**Metabolites identified in recto-sigmoid colon biopsies from adults without inflammatory bowel disease**

Recto-sigmoid mucosal biopsies were taken from adults without inflammatory bowel disease, recruited as a comparison group for a trial of faecal microbiota transplantation combined with an anti-inflammatory diet in ulcerative colitis. Small-molecule extracts of the biopsies were analysed by untargeted reversed-phase liquid chromatography–mass spectrometry, and compounds were named by matching fragment spectra to libraries.

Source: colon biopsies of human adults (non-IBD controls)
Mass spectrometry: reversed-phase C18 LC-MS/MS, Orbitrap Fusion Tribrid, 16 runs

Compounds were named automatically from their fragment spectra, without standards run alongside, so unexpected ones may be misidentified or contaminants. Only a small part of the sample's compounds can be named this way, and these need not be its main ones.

compound,runs_found_in
Aspartic acid,16/16
Guanosine,16/16
Histidine,16/16
Pantothenic acid,16/16
Taurine,16/16
Cortisone,15/16
Uric acid,15/16
Azelaic acid,14/16
Serine,14/16
N6-Succinyladenosine,13/16
Threonine,13/16
3'-AMP,12/16
Phenylalanine,11/16
Citric acid,10/16
Tryptophan,9/16
Arginine,8/16
Glutamine,8/16
Suberic acid,8/16
Glutamic acid,7/16
Hypoxanthine,7/16
IMP,6/16
TXB2,6/16
6-Phosphogluconic acid,5/16
Phenyl sulfate,5/16
S-Adenosylhomocysteine,5/16
Sebacic acid,5/16
CDP-ethanolamine,4/16
gamma-Glutamylmethionine,4/16
Tyrosine,4/16
Cholic acid,3/16
Glu-Tyr,3/16
N-Lactoyl-phenylalanine,3/16
3-Phenyllactic acid,2/16
Deoxycholic acid,2/16
Deoxyinosine,2/16
Kynurenine,2/16

Aspartic acid, histidine, taurine, pantothenic acid, guanosine and uric acid were identified in nearly every biopsy, as expected for a tissue extract rich in small polar metabolites. Several compounds likely reflect gut microbial activity or diet, including the secondary bile acid deoxycholic acid, phenyl sulfate (formed in the host from microbially produced phenol) and 3-phenyllactic acid, though these were identified in only a few runs. Because the mucosa is vascularised and bathed in luminal contents, some compounds may come from blood or the gut lumen rather than the epithelium itself.